## Cytosolic (S200) proteome of etiolated Arabidopsis thaliana Col-0 hypocotyls (rows 1–217 of 1741)

Hypocotyls from dark-grown wild-type Col-0 Arabidopsis seedlings were homogenized and centrifuged at high speed, and the soluble supernatant (S200) was analysed as the cytosolic fraction. These untreated seedlings are the wild-type baseline in a study of ethylene signalling through EIN2.

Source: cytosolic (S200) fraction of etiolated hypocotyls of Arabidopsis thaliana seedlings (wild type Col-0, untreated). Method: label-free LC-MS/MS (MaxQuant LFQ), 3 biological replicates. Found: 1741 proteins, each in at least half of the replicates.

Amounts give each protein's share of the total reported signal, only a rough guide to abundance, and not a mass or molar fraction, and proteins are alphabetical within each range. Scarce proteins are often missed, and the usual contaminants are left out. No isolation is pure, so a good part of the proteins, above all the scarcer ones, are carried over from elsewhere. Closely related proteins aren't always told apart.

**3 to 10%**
gene,name,known_location
MS1,5-methyltetrahydropteroyltriglutamate--homocysteine methyltransferase 1,cytoplasm and cytosol
rbcL,Ribulose bisphosphate carboxylase large chain,plastid and chloroplast

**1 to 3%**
gene_name,protein,known_location
CAT3,Catalase-3,peroxisome
ENO2,Bifunctional enolase 2/transcriptional activator,cytoplasm and cytosol
FBA8,"Fructose-bisphosphate aldolase 8, cytosolic",cytoplasm and cytosol
HSP70-1,Heat shock 70 kDa protein 1,cytoplasm and cytosol
ICL,Isocitrate lyase,glyoxysome
MDH1,"Malate dehydrogenase 1, cytoplasmic",cytoplasm
METK4,S-adenosylmethionine synthase 4,cytoplasm
NSP1,Thiohydroximate-O-sulfate sulfur/sulfate-lyase (nitrile-forming) NSP1,
PBP1,PYK10-binding protein 1,cytoplasm
SAHH1,Adenosylhomocysteinase 1,

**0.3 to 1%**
gene,name,known_location
ACO3,"Aconitate hydratase 3, mitochondrial",mitochondrion and cytoplasm
ACT2,Actin-2,cytoplasm and cytoskeleton
ACT7,Actin-7,cytoplasm and cytoskeleton
ADK1,Adenosine kinase 1,
ANN1,Annexin D1,cytoplasm and cytosol
ANN2,Annexin D2,cytoplasm and cytosol
APX1,"L-ascorbate peroxidase 1, cytosolic",cytoplasm
At1g53240,"Malate dehydrogenase 1, mitochondrial",mitochondrion
At4g23670,Bet v I/Major latex protein domain-containing protein,
At5g08690/At5g08670/At5g08680,"ATP synthase subunit beta-2, mitochondrial",mitochondrion
AT5G62700.1,,
ATTI7,Defensin-like protein 192,secreted
AXS2,UDP-D-apiose/UDP-D-xylose synthase 2,cytoplasm
BGLU23,Beta-glucosidase 23,endoplasmic reticulum
BIP2,Heat shock 70 kDa protein BIP2,endoplasmic reticulum and nucleus
CAM6/CAM7,Calmodulin-6,
CAT2,Catalase-2,cytoplasm and cytosol
CICDH,Cytosolic isocitrate dehydrogenase [NADP],cytoplasm and cytosol
CPN60B1,"Chaperonin 60 subunit beta 1, chloroplastic",plastid and chloroplast
CRC,12S seed storage protein CRC,protein storage vacuole
CTIMC,"Triosephosphate isomerase, cytosolic",cytoplasm and mitochondrion
CYP18-3,Peptidyl-prolyl cis-trans isomerase CYP18-3,cytoplasm
CYP18-4,Peptidyl-prolyl cis-trans isomerase CYP18-4,cytoplasm
CYP19-1,Peptidyl-prolyl cis-trans isomerase CYP19-1,cytoplasm
CYS1,Cysteine proteinase inhibitor 1,
FDH1,"Formate dehydrogenase, chloroplastic/mitochondrial",mitochondrion and plastid
GAPC1,"Glyceraldehyde-3-phosphate dehydrogenase GAPC1, cytosolic",cytoplasm and nucleus
GLN1-2,Glutamine synthetase cytosolic isozyme 1-2,cytoplasm
GLT1,"Glutamate synthase 1 [NADH], chloroplastic",plastid and chloroplast
GRF1,14-3-3-like protein GF14 chi,nucleus and cytoplasm
GRF2,14-3-3-like protein GF14 omega,nucleus and cytoplasm
GRF3,14-3-3-like protein GF14 psi,cytoplasm and nucleus
HEME2,"Uroporphyrinogen decarboxylase 2, chloroplastic",plastid and chloroplast
HSP70-6,"Heat shock 70 kDa protein 6, chloroplastic",plastid and chloroplast
HSP90-2,Heat shock protein 90-2,cytoplasm
LOS1,Elongation factor 2,cytoplasm
LTP2,Non-specific lipid-transfer protein 2,
MDAR5,"Monodehydroascorbate reductase, chloroplastic/mitochondrial",plastid and chloroplast
PDIL1-1,Protein disulfide isomerase-like 1-1,endoplasmic reticulum and vacuole
PGK3,"Phosphoglycerate kinase 3, cytosolic",cytoplasm
PGM1,"2,3-bisphosphoglycerate-independent phosphoglycerate mutase 1",cytoplasm
PLAT2,PLAT domain-containing protein 2,endoplasmic reticulum
PRF1,Profilin-1,cytoplasm and cytoskeleton
PRF2,Profilin-2,cytoplasm and cytoskeleton
RGP2,UDP-arabinopyranose mutase 2,cytoplasm and cytosol
SHM4,Serine hydroxymethyltransferase 4,cytoplasm
TKL-1,"Transketolase-1, chloroplastic",plastid and chloroplast
TUBA6,Tubulin alpha-6 chain,cytoplasm and cytoskeleton
UGD4,UDP-glucose 6-dehydrogenase 4,
UGP2,UTP--glucose-1-phosphate uridylyltransferase 2,cytoplasm

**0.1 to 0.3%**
gene_name,name,known_location
AAE3,Oxalate--CoA ligase,cytoplasm
ACBP6,Acyl-CoA-binding domain-containing protein 6,cytoplasm and cell membrane
ACO1,Aconitate hydratase 1,cytoplasm and mitochondrion
ADF3,Actin-depolymerizing factor 3,cytoplasm and cytoskeleton
ADH2,Alcohol dehydrogenase class-3,cytoplasm
ADK2,Adenosine kinase 2,cytoplasm
AIG2B,Protein AIG2 B,
AKR2A,Ankyrin repeat domain-containing protein 2A,cytoplasm and nucleus
ALAAT1,"Alanine aminotransferase 1, mitochondrial",mitochondrion
ALDH2C4,Aldehyde dehydrogenase family 2 member C4,cytoplasm and cytosol
APS1,"ATP sulfurylase 1, chloroplastic",plastid and chloroplast
APXS,"L-ascorbate peroxidase S, chloroplastic/mitochondrial",mitochondrion and plastid
ASP1,"Aspartate aminotransferase, mitochondrial",mitochondrion
ASP2,"Aspartate aminotransferase, cytoplasmic isozyme 1",cytoplasm
ASP5,"Aspartate aminotransferase, chloroplastic",plastid and chloroplast
At1g07930,GTP binding Elongation factor Tu family protein,
At1g09310,T31J12.3 protein,
At1g14950,(thale cress) hypothetical protein,
At1g23190,"Probable phosphoglucomutase, cytoplasmic 1",cytoplasm
At1g30230,Elongation factor 1-delta 1,
At1g78850,EP1-like glycoprotein 3,secreted and cell wall
At2g20420,"Succinate--CoA ligase [ADP-forming] subunit beta, mitochondrial",mitochondrion
At2g28490,Vicilin-like seed storage protein At2g28490,
At2g31390,Probable fructokinase-1,
At3g05900,Uncharacterized protein,
At3g08030,Uncharacterized protein At3g08030,
At3g26450,"Major latex protein, putative",
At3g58610,"Ketol-acid reductoisomerase, chloroplastic",plastid and chloroplast
At4g18970,GDSL esterase/lipase At4g18970,secreted
At4g23680,Bet v I/Major latex protein domain-containing protein,
At5g01300,PEBP (Phosphatidylethanolamine-binding protein) family protein,
At5g02240,Uncharacterized protein At5g02240,
AT5G19780.1,,
At5g28840,"GDP-mannose 3,5-epimerase",
AT5G37780.1,,
ATX1,Copper transport protein ATX1,cytoplasm and cytosol
BAS1,"2-Cys peroxiredoxin BAS1, chloroplastic",plastid and chloroplast
BCA2,"Beta carbonic anhydrase 2, chloroplastic",plastid and chloroplast
BCA4,Beta carbonic anhydrase 4,cell membrane
BFRUCT3,"Acid beta-fructofuranosidase 3, vacuolar",membrane and vacuole
CAD9,Probable cinnamyl alcohol dehydrogenase 9,
CATHB3,Cathepsin B-like protease 3,vacuole
CCaP2,Cytosolic calcium-binding protein 2,cytoplasm and cytosol
CDC48A/CDC48E/CDC48D,Cell division control protein 48 homolog A,nucleus and cytoplasm
ChlADR1,"NADPH-dependent aldehyde reductase 1, chloroplastic",plastid and chloroplast
CP12-1,"Calvin cycle protein CP12-1, chloroplastic",plastid and chloroplast
CP29A,"29 kDa ribonucleoprotein, chloroplastic",plastid and chloroplast
CP29B,"RNA-binding protein CP29B, chloroplastic",plastid and chloroplast
CP31A,"31 kDa ribonucleoprotein, chloroplastic",plastid and chloroplast
CPN20,"20 kDa chaperonin, chloroplastic",plastid and chloroplast
CPN60A1,"Chaperonin 60 subunit alpha 1, chloroplastic",plastid and chloroplast
CRA1,12S seed storage protein CRA1,protein storage vacuole
CRT1,Calreticulin-1,endoplasmic reticulum
CRT2,Calreticulin-2,endoplasmic reticulum
CSD1,Superoxide dismutase [Cu-Zn] 1,cytoplasm and cytosol
CSY4,"Citrate synthase 4, mitochondrial",mitochondrion
CYOP,Probable cytosolic oligopeptidase A,cytoplasm and cytosol
CYP20-3,"Peptidyl-prolyl cis-trans isomerase CYP20-3, chloroplastic",plastid and chloroplast
DAP,"LL-diaminopimelate aminotransferase, chloroplastic",plastid and chloroplast
DHAR1,"Glutathione S-transferase DHAR1, mitochondrial",mitochondrion and cytoplasm
DRT112,"Plastocyanin major isoform, chloroplastic",plastid and chloroplast
EIF4A1/TIF4A-3,Eukaryotic initiation factor 4A-1,cytoplasm
ELF5A-2,Eukaryotic translation initiation factor 5A-2,cytoplasm and nucleus
ERD14,Dehydrin ERD14,
FBA2,"Fructose-bisphosphate aldolase 2, chloroplastic",plastid and chloroplast
FBA3,"Fructose-bisphosphate aldolase 3, chloroplastic",plastid and chloroplast
FLA2,Fasciclin-like arabinogalactan protein 2,cell membrane
FLA7,Fasciclin-like arabinogalactan protein 7,cell membrane
GCP1,Germination-specific cysteine protease 1,
GLDP2,"Glycine dehydrogenase (decarboxylating) 2, mitochondrial",mitochondrion
GLN1-3,Glutamine synthetase cytosolic isozyme 1-3,cytoplasm
GLN2,"Glutamine synthetase, chloroplastic/mitochondrial",plastid and chloroplast
GLX1,Lactoylglutathione lyase GLX1,
GRF10,14-3-3-like protein GF14 epsilon,nucleus and cytoplasm
GRF4,14-3-3-like protein GF14 phi,nucleus and cytoplasm
GRF6,14-3-3-like protein G-BOX factor 14 lambda,nucleus and cell membrane
GRF8,14-3-3-like protein G-BOX factor 14 kappa,nucleus and cytoplasm
GRXC2,Glutaredoxin-C2,cytoplasm
GSA2,"Glutamate-1-semialdehyde 2,1-aminomutase 2, chloroplastic",plastid and chloroplast
GSTF2,Glutathione S-transferase F2,cytoplasm and cytosol
GSTF8,"Glutathione S-transferase F8, chloroplastic",plastid and chloroplast
GSTF9,Glutathione S-transferase F9,cytoplasm and cytosol
HSP70-15,Heat shock 70 kDa protein 15,cytoplasm and nucleus
HSP90-5,"Heat shock protein 90-5, chloroplastic",plastid and chloroplast
LAP1,Leucine aminopeptidase 1,cytoplasm
LPD2,"Dihydrolipoyl dehydrogenase 2, mitochondrial",mitochondrion
MDAR1,"Monodehydroascorbate reductase 1, peroxisomal",peroxisome
MDAR2,Monodehydroascorbate reductase 2,cytoplasm
METK3,S-adenosylmethionine synthase 3,cytoplasm
ML3,MD-2-related lipid-recognition protein 3,vacuole and endoplasmic reticulum
MLP28,MLP-like protein 28,
MLS,Malate synthase,glyoxysome
MPA1,Puromycin-sensitive aminopeptidase,
MRSA2,Peptide methionine sulfoxide reductase A2,cytoplasm and cytosol
MS2,5-methyltetrahydropteroyltriglutamate--homocysteine methyltransferase 2,cytoplasm and cytosol
MSD2,"Superoxide dismutase [Mn] 2, mitochondrial",mitochondrion
MTHFR1,Methylenetetrahydrofolate reductase (NADH) 1,
MUR1,"GDP-mannose 4,6 dehydratase 2",
NAI2,TSA1-like protein,endoplasmic reticulum
NDK1,Nucleoside diphosphate kinase 1,peroxisome and nucleus
NIR1,"Ferredoxin--nitrite reductase, chloroplastic",plastid and chloroplast
NIT1,Nitrilase 1,
NRS/ER,"Bifunctional dTDP-4-dehydrorhamnose 3,5-epimerase/dTDP-4-dehydrorhamnose reductase",
NTR2,Thioredoxin reductase 2,cytoplasm and mitochondrion
OASA1,Cysteine synthase 1,cytoplasm
OBAP1A,Oil body-associated protein 1A,lipid droplet
OBAP2A,Oil body-associated protein 2A,
OMT1,Flavone 3'-O-methyltransferase 1,cytoplasm and nucleus
PAF1,Proteasome subunit alpha type-1-A,cytoplasm and nucleus
PCK1,Phosphoenolpyruvate carboxykinase (ATP) 1,cytoplasm
PDH2,"Pyruvate dehydrogenase E1 component subunit beta-1, mitochondrial",mitochondrion
PDIL1-2,Protein disulfide isomerase-like 1-2,endoplasmic reticulum
PED1,"3-ketoacyl-CoA thiolase 2, peroxisomal",peroxisome and glyoxysome
PER32,Peroxidase 32,secreted and vacuole
PGD3,"6-phosphogluconate dehydrogenase, decarboxylating 3, chloroplastic",plastid and chloroplast
PGK1,"Phosphoglycerate kinase 1, chloroplastic",plastid and chloroplast
PGM2,"Probable 2,3-bisphosphoglycerate-independent phosphoglycerate mutase 2",cytoplasm
PLDALPHA1,Phospholipase D alpha 1,cytoplasm and cell membrane
PPC1,Phosphoenolpyruvate carboxylase 1,cytoplasm
PSBO1,"Oxygen-evolving enhancer protein 1-1, chloroplastic",plastid and chloroplast
RAN3/RAN2/RAN1,GTP-binding nuclear protein Ran-3,nucleus
RANBP1A,Ran-binding protein 1 homolog a,nucleus and nuclear pore complex
RBCS-1A,"Ribulose bisphosphate carboxylase small subunit 1A, chloroplastic",plastid and chloroplast
RBCS-2B/RBCS-3B,"Ribulose bisphosphate carboxylase small subunit 2B, chloroplastic",plastid and chloroplast
RBG8,Glycine-rich RNA-binding protein 8,cytoplasm and nucleus
RCA,"Ribulose bisphosphate carboxylase/oxygenase activase, chloroplastic",plastid and chloroplast
RD21A,Cysteine proteinase RD21A,vacuole and Golgi
RD21B,Probable cysteine protease RD21B,
RGP1,UDP-arabinopyranose mutase 1,cytoplasm and cytosol
RPS27AB/RPS27AA,Ubiquitin-ribosomal protein eS31y fusion protein,cytoplasm and nucleus
SAHH2,Adenosylhomocysteinase 2,
SAM1,S-adenosylmethionine synthase 1,cytoplasm
SAM2,S-adenosylmethionine synthase 2,cytoplasm
SBP1,Selenium-binding protein 1,
SBT1.4,Subtilisin-like protease SBT1.4,secreted
SBT1.7,Subtilisin-like protease SBT1.7,secreted and cell wall
SDH1-1,"Succinate dehydrogenase [ubiquinone] flavoprotein subunit 1, mitochondrial",mitochondrion
SPR1,Protein SPIRAL1,cytoplasm and cytoskeleton
TCTP1,Translationally-controlled tumor protein 1,cytoplasm and cytosol
TIM,"Triosephosphate isomerase, chloroplastic",plastid and chloroplast
TRX3,Thioredoxin H3,cytoplasm
TUBB4,Tubulin beta-4 chain,cytoplasm and cytoskeleton
TUFA,"Elongation factor Tu, chloroplastic",plastid and chloroplast
UBA1,Ubiquitin-activating enzyme E1 1,
UGD2,UDP-glucose 6-dehydrogenase 2,
UGD3,UDP-glucose 6-dehydrogenase 3,
VHA-A,V-type proton ATPase catalytic subunit A,vacuole
VHA-B3/VHA-B1,V-type proton ATPase subunit B3,vacuole

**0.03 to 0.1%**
id,protein_name,known_location
ALDH10A8,"Aminoaldehyde dehydrogenase ALDH10A8, chloroplastic",cytoplasm and plastid
At1g76160,"Pectinesterase, putative",
AT5G13420.1,,
CHLI1,"Magnesium-chelatase subunit ChlI-1, chloroplastic",plastid and chloroplast
CPN10,"10 kDa chaperonin, mitochondrial",mitochondrion
GSTU19,Glutathione S-transferase U19,cytoplasm and cytosol
PSBP1,"Oxygen-evolving enhancer protein 2-1, chloroplastic",plastid and chloroplast

Methionine-cycle enzymes (methionine synthase MS1, adenosylhomocysteinase SAHH1, SAM synthase METK4) rank near the top together with glycolytic enzymes such as aldolase, enolase, GAPC1 and triosephosphate isomerase. Isocitrate lyase and catalase-3 are also abundant, indicating that contents of peroxisomes broken during homogenization end up in this soluble fraction.